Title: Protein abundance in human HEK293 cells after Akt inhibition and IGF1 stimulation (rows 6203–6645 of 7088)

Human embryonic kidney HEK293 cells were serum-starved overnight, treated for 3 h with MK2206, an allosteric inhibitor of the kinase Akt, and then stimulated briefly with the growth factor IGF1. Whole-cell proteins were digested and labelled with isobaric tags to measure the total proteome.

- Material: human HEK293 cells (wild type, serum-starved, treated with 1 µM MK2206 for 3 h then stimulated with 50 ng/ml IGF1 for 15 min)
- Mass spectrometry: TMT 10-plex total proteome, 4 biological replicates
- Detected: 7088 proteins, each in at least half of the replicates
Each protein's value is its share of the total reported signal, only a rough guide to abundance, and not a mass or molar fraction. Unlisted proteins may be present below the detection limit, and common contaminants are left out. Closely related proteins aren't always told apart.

HTATIP2: 9.4 ppm; RDH10: 9.4 ppm; SNAP47: 9.4 ppm; GDAP1: 9.4 ppm; RELL1: 9.4 ppm; IFT22: 9.4 ppm; NUFIP1: 9.4 ppm; TAF8: 9.4 ppm; SCNM1: 9.4 ppm; PHLDA3: 9.4 ppm; WNT11: 9.4 ppm; TNKS: 9.4 ppm; SLITRK5: 9.3 ppm; DLX1/DLX6: 9.3 ppm; RFXANK: 9.3 ppm; CCM2: 9.3 ppm; PHF12: 9.2 ppm.
SLC35F6: 9.2 ppm; SEC11C: 9.2 ppm; ETFRF1: 9.2 ppm; KCTD10/TNFAIP1/KCTD13: 9.2 ppm; MSRA: 9.2 ppm; KRIT1: 9.2 ppm; MRM2: 9.2 ppm; SDHAF3: 9.2 ppm; GFER: 9.2 ppm; TNIK: 9.2 ppm; PSEN1: 9.1 ppm; OPHN1: 9.1 ppm; ALX1: 9.1 ppm; DPH6: 9.1 ppm; ARSK: 9.1 ppm; FBXW11: 9.1 ppm; MED13: 9.1 ppm.
EPHA2: 9.1 ppm; MLLT6: 9.1 ppm; EBP: 9 ppm; ODAD2: 9 ppm; PHETA1: 9 ppm; ZNRD2: 9 ppm; ZNF770: 9 ppm; ARL10: 9 ppm; UXS1: 9 ppm; IGSF8: 9 ppm; SLC7A2: 9 ppm; ZFYVE1: 9 ppm; YIPF5: 9 ppm; SAPCD2: 9 ppm; PIGU: 8.9 ppm; DMWD: 8.9 ppm; BIN3: 8.9 ppm.
UBTD2: 8.9 ppm; MTG2: 8.9 ppm; ZBTB48: 8.9 ppm; SENP5: 8.9 ppm; COMMD10: 8.9 ppm; KIAA0930: 8.9 ppm; STMN3: 8.9 ppm; PHYH: 8.9 ppm; ZNF362: 8.9 ppm; LYSMD2: 8.9 ppm; RNF181: 8.9 ppm; MAST2: 8.9 ppm; BBS1: 8.8 ppm; CASP9: 8.8 ppm; ZNF142: 8.8 ppm; WASHC2C: 8.8 ppm; MFSD10: 8.8 ppm.
LIMK1: 8.8 ppm; ATAT1: 8.8 ppm; AAK1: 8.8 ppm; JUND: 8.8 ppm; DMAC2: 8.8 ppm; SMTN: 8.8 ppm; FAM177A1: 8.7 ppm; RAB39B: 8.7 ppm; TTC12: 8.7 ppm; TRIM38: 8.7 ppm; ASXL2: 8.7 ppm; ZNF106: 8.7 ppm; NEK6: 8.7 ppm; TAPT1: 8.7 ppm; ALAS1: 8.7 ppm; GPRASP2: 8.7 ppm; ITGB6: 8.7 ppm.
MTRF1: 8.7 ppm; SPIRE1: 8.7 ppm; GPN2: 8.6 ppm; SH3RF1: 8.6 ppm; RASSF8: 8.6 ppm; ZNF689: 8.6 ppm; RFX7: 8.6 ppm; DTD2: 8.6 ppm; LSM1: 8.6 ppm; DNAJB2: 8.6 ppm; RHBDD3: 8.6 ppm; KAT14: 8.6 ppm; LRCH4: 8.6 ppm; ZNF417: 8.6 ppm; TFPT: 8.5 ppm; TTC14: 8.5 ppm; PDE3B/PDE3A: 8.5 ppm.
TRIQK: 8.5 ppm; TLE5: 8.5 ppm; PARD6B: 8.5 ppm; ARHGEF26: 8.5 ppm; C2CD2L: 8.5 ppm; CERS5: 8.5 ppm; HOXC4: 8.5 ppm; NOTCH1: 8.4 ppm; ZBTB17: 8.4 ppm; RABIF: 8.4 ppm; ZNHIT3: 8.4 ppm; ZRANB3: 8.4 ppm; TDRP: 8.4 ppm; SERINC3: 8.4 ppm; ZNF14/ZNF699: 8.4 ppm; MTRES1: 8.4 ppm; SNAI2: 8.4 ppm.
PLCB1: 8.4 ppm; BBS2: 8.4 ppm; DCLK1: 8.4 ppm; LMTK2: 8.4 ppm; TRADD: 8.4 ppm; FOXO1: 8.4 ppm; RGPD8/RGPD5: 8.3 ppm; PTPN14: 8.3 ppm; TRAPPC5: 8.3 ppm; ZNF8: 8.3 ppm; AGRN: 8.3 ppm; SLC41A3: 8.3 ppm; STX6: 8.3 ppm; STS: 8.3 ppm; PNPLA6: 8.3 ppm; SARAF: 8.3 ppm; AUTS2: 8.3 ppm.
MAP3K6: 8.3 ppm; SIX4: 8.2 ppm; FBXO21: 8.2 ppm; PTS: 8.2 ppm; BRF2: 8.2 ppm; FAM241A: 8.2 ppm; ZNF614: 8.2 ppm; PANK3: 8.2 ppm; CNTNAP1: 8.1 ppm; ABITRAM: 8.1 ppm; TBC1D22A: 8.1 ppm; PCGF3: 8.1 ppm; TCF7L2: 8.1 ppm; RASA3: 8.1 ppm; SRGAP1: 8.1 ppm; RAB27A: 8.1 ppm; MCM9: 8.1 ppm.
PNPLA4: 8.1 ppm; SIRPG/SIRPB1/SIRPA: 8.1 ppm; AZI2: 8 ppm; LENG1: 8 ppm; RMI1: 8 ppm; ZNF107: 8 ppm; NR2C1: 8 ppm; PODXL2: 8 ppm; FN1: 8 ppm; ATRIP: 8 ppm; CELSR1: 8 ppm; PANK2: 8 ppm; RNF13: 8 ppm; FADS1: 8 ppm; KLHL18: 8 ppm; E4F1: 8 ppm; FEZ2: 8 ppm.
CDC25A: 7.9 ppm; YDJC: 7.9 ppm; DNAAF2: 7.9 ppm; CSNK1D: 7.9 ppm; POLR3K: 7.9 ppm; KIF13A: 7.9 ppm; IFT88: 7.9 ppm; MTHFR: 7.9 ppm; HOMEZ: 7.9 ppm; ANKRD36C/ANKRD36: 7.9 ppm; MKNK1: 7.9 ppm; SUMF1: 7.8 ppm; DGCR6L/DGCR6: 7.8 ppm; DEGS1: 7.8 ppm; ZNF217: 7.8 ppm; SLC2A13: 7.8 ppm; YIPF3: 7.8 ppm.
TDG: 7.8 ppm; RAB29: 7.8 ppm; STX3: 7.8 ppm; ABHD16A: 7.8 ppm; CCDC82: 7.8 ppm; TVP23C/TVP23B: 7.7 ppm; TCEAL1: 7.7 ppm; SLC16A7: 7.7 ppm; ZBTB1: 7.7 ppm; SLC25A46: 7.7 ppm; ALPL: 7.7 ppm; TAF1A: 7.7 ppm; UBL7: 7.7 ppm; PPP1R3D: 7.7 ppm; CMTM4: 7.7 ppm; SLC9A6: 7.7 ppm; LIMD2: 7.7 ppm.
GULP1: 7.7 ppm; MED28: 7.7 ppm; UQCC4: 7.7 ppm; ATN1: 7.7 ppm; NYNRIN: 7.7 ppm; TGDS: 7.6 ppm; TRIM2: 7.6 ppm; PRXL2A: 7.6 ppm; ZFYVE26: 7.6 ppm; CHD9: 7.6 ppm; BTBD2: 7.6 ppm; METTL25: 7.6 ppm; PTPN3: 7.6 ppm; UEVLD: 7.6 ppm; KDM5B: 7.6 ppm; NRP2: 7.5 ppm; SORL1: 7.5 ppm.
DDX12P: 7.5 ppm; EEF1AKMT1: 7.5 ppm; EIF2AK1: 7.5 ppm; TNFRSF10D: 7.5 ppm; CEP164: 7.5 ppm; SLC2A8: 7.5 ppm; TRPM7: 7.5 ppm; PRKX/PRKY: 7.5 ppm; RCAN1: 7.5 ppm; ANGEL1: 7.5 ppm; ABHD14B: 7.5 ppm; HPS3: 7.4 ppm; REPIN1: 7.4 ppm; RPS6KC1: 7.4 ppm; ITGB1BP1: 7.4 ppm; STK17B: 7.4 ppm; NEIL3: 7.4 ppm.
CIBAR1: 7.4 ppm; RUNX1: 7.4 ppm; PABPC4L: 7.4 ppm; KAT6B: 7.4 ppm; FAM53C: 7.4 ppm; MUS81: 7.4 ppm; PSMG3: 7.3 ppm; PIK3CA: 7.3 ppm; CEMIP2: 7.3 ppm; MYO5C: 7.3 ppm; TAOK3: 7.3 ppm; TRIM5: 7.3 ppm; NEU1: 7.3 ppm; COX20: 7.3 ppm; DNAJC6: 7.3 ppm; NEB: 7.3 ppm; ARHGAP44: 7.3 ppm.
MEX3C/MEX3B: 7.3 ppm; PAG1: 7.3 ppm; STON1: 7.2 ppm; NFIB: 7.2 ppm; AP4M1: 7.2 ppm; PTEN: 7.2 ppm; FBXW8: 7.2 ppm; PRKCZ: 7.2 ppm; FAT1: 7.2 ppm; PRXL2B: 7.2 ppm; GTF2H3: 7.2 ppm; SHB: 7.2 ppm; TMEM39B: 7.2 ppm; NLRX1: 7.2 ppm; ELOVL1: 7.2 ppm; RNF41: 7.1 ppm; ZUP1: 7.1 ppm.
CSPP1: 7.1 ppm; TADA2A: 7.1 ppm; APPL2: 7.1 ppm; USP30: 7.1 ppm; YJU2B: 7.1 ppm; HMGXB4: 7 ppm; CADPS2/CADPS: 7 ppm; SH3BP4: 7 ppm; IMPACT: 7 ppm; FNDC3B: 7 ppm; NPRL3: 7 ppm; LPIN3: 7 ppm; LLGL2: 7 ppm; IFI30: 6.9 ppm; TENM3: 6.9 ppm; DLG5: 6.9 ppm; DAAM1: 6.9 ppm.
TMCC3: 6.9 ppm; PACC1: 6.9 ppm; ATRAID: 6.9 ppm; FUCA1: 6.9 ppm; TOMM40L: 6.9 ppm; CFAP410: 6.9 ppm; MADD: 6.9 ppm; FGD4: 6.8 ppm; PARP9: 6.8 ppm; IFT70A/IFT70B: 6.8 ppm; PACRGL: 6.8 ppm; KCNAB2: 6.8 ppm; CMIP: 6.8 ppm; TMCO6: 6.8 ppm; SDC1: 6.8 ppm; NSMAF: 6.8 ppm; GLI2: 6.7 ppm.
MTHFSD: 6.7 ppm; PPP2R3C: 6.7 ppm; ZNF503: 6.7 ppm; ABTB3: 6.7 ppm; TAFAZZIN: 6.7 ppm; ZSCAN5DP/ZSCAN5C: 6.7 ppm; CLCN5: 6.7 ppm; DNAJC14: 6.7 ppm; ZNF511: 6.7 ppm; NCOA3: 6.7 ppm; ICA1L: 6.7 ppm; SLC44A2: 6.7 ppm; PLAG1: 6.7 ppm; MYCBP: 6.7 ppm; PPM1L: 6.7 ppm; CASZ1: 6.7 ppm; MEF2A: 6.6 ppm.
WASF3: 6.6 ppm; JOSD1: 6.6 ppm; GPC6: 6.6 ppm; GTF3A: 6.6 ppm; SSH3: 6.6 ppm; TTC13: 6.6 ppm; TSC22D1: 6.6 ppm; NUMBL: 6.6 ppm; DHDDS: 6.6 ppm; PLSCR3: 6.6 ppm; DAPK1: 6.6 ppm; MED19: 6.6 ppm; TP73: 6.6 ppm; MCC: 6.5 ppm; CHST10: 6.5 ppm; NFKBIE: 6.5 ppm; BCAR1: 6.5 ppm.
TRMT2B: 6.5 ppm; SAMD9: 6.5 ppm; DNLZ: 6.5 ppm; SIX1: 6.5 ppm; AFTPH: 6.5 ppm; TSTD2: 6.5 ppm; OMA1: 6.5 ppm; C9orf40: 6.5 ppm; CDK10: 6.5 ppm; MAPT: 6.5 ppm; FAR2: 6.4 ppm; SPNS1: 6.4 ppm; DNAJC5: 6.4 ppm; ARRDC1: 6.4 ppm; ASAP1: 6.4 ppm; RIPOR1: 6.4 ppm; DESI1: 6.3 ppm.
CROCC2: 6.3 ppm; PNPLA8: 6.3 ppm; HOMER3: 6.3 ppm; TGM2: 6.3 ppm; TIMP1: 6.3 ppm; SOX4: 6.3 ppm; SIRT6: 6.3 ppm; CCDC8: 6.3 ppm; EPB41L1: 6.3 ppm; GTF3C6: 6.3 ppm; SGO2: 6.3 ppm; MLYCD: 6.2 ppm; ZDHHC17: 6.2 ppm; STX2: 6.2 ppm; ETAA1: 6.2 ppm; CERS1: 6.2 ppm; NRP1: 6.2 ppm.
DYNC2I2: 6.2 ppm; GFRA2: 6.2 ppm; MMP14: 6.2 ppm; BCAM: 6.1 ppm; CEP295: 6.1 ppm; SIX6/SIX3: 6.1 ppm; TNFRSF10B: 6.1 ppm; RALGAPA2: 6.1 ppm; NKAPD1: 6.1 ppm; HES1: 6.1 ppm; ESRRA: 6.1 ppm; EHD3: 6.1 ppm; AMER1: 6.1 ppm; ITGB5: 6 ppm; RGP1: 6 ppm; PHYKPL: 6 ppm; KLHDC2: 6 ppm.
HOXB9: 6 ppm; ALX4: 6 ppm; MED13L: 6 ppm; ZNF483: 6 ppm; POGK: 6 ppm; EPDR1: 6 ppm; THAP4: 6 ppm; AJUBA: 6 ppm; ELAPOR2: 6 ppm; PDCD7: 5.9 ppm; FBLIM1: 5.9 ppm; ADARB1: 5.9 ppm; PI4K2B: 5.9 ppm; YAF2: 5.9 ppm; CHCHD7: 5.9 ppm; FAM184A: 5.9 ppm; GAMT: 5.9 ppm.
PIGO: 5.9 ppm; CRABP1: 5.9 ppm; NRGN: 5.9 ppm; TUB: 5.9 ppm; ZNRF2: 5.9 ppm; CCNC: 5.9 ppm; ADAMTS1: 5.9 ppm; USF1: 5.9 ppm; TAB3: 5.8 ppm; KIRREL1: 5.8 ppm; ID4: 5.8 ppm; RBCK1: 5.8 ppm; CPNE2: 5.8 ppm; SS18: 5.8 ppm; USP32: 5.8 ppm; EIF4EBP1: 5.8 ppm; PARVB: 5.8 ppm.
SIAH1: 5.8 ppm; ZNF317: 5.8 ppm; TROAP: 5.7 ppm; CCDC167: 5.7 ppm; TEPSIN: 5.7 ppm; ITGB3BP: 5.7 ppm; ZBTB7A: 5.7 ppm; SLX4: 5.7 ppm; DYNLT3: 5.7 ppm; COCH: 5.7 ppm; WRAP73: 5.7 ppm; NBR1: 5.7 ppm; AP5B1: 5.7 ppm; FOXJ2: 5.7 ppm; CEP72: 5.7 ppm; POMP: 5.7 ppm; SHROOM2: 5.7 ppm.
PABIR1: 5.6 ppm.